**RAS like proto-oncogene B (RALB) in Chlorocebus sabaeus [A0A0D9RVR6]**

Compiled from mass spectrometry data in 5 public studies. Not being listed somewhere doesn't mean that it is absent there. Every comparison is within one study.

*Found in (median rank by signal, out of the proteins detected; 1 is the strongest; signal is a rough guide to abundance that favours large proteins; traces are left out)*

• COS-7 cells [no. 2100 of 7900 (1 study)]
• Vero E6 cells [no. 2000 of 6100 (1 study)]
• Vero E6 cells (Chlorocebus sabaeus with Severe acute respiratory syndrome coronavirus 2) [no. 1600 of 3400 (4 studies, 970 to 2300)]